Bacillus subtilis fliY, Flagellar motor switch phosphatase FliY

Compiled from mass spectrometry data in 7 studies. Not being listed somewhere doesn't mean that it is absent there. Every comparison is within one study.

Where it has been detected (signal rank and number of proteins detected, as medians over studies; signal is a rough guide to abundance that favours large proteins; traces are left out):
pellicle biofilm | #470 of 2500 (1 study)
cultured cells | #440 of 1700 (6 studies, 330 to 720)

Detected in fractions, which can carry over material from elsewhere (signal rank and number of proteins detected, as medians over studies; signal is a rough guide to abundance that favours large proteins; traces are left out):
cultured cells, soluble fraction | #380 of 1700 (1 study)

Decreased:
ymcA deletion vs wild type, before heat shock, in Bacillus subtilis cultures grown in LB medium at 37 °C: 2.5-fold (n=3)
ymcA deletion vs wild type, 60 min after shift to 54 °C, in Bacillus subtilis cultures grown in LB medium at 37 °C: 3-fold (n=3)
20 h vs 8 h of biofilm growth, in pellicle biofilm of Bacillus subtilis NCIB 3610: 3.6-fold (n=3)
32 h vs 8 h of biofilm growth, in pellicle biofilm of Bacillus subtilis NCIB 3610: 4-fold (n=3)